== F1P4X5, DBC1 domain-containing protein in Gallus gallus ==

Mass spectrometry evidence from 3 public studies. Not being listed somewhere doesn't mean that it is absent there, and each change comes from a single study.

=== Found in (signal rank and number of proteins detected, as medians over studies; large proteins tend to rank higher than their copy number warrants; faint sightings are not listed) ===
midbrain; rank 1000 of 5800 (1 study)
bursa of Fabricius (Gallus gallus with Reticuloendotheliosis virus); rank 1300 of 5600 (1 study)

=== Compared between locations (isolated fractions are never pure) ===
migrasomes (collagen) vs cell body, in Gallus gallus embryo cells: 2.8× lower (n=3)
migrasomes (trypsin) vs cell body, in Gallus gallus embryo cells: 2.6× lower (n=2)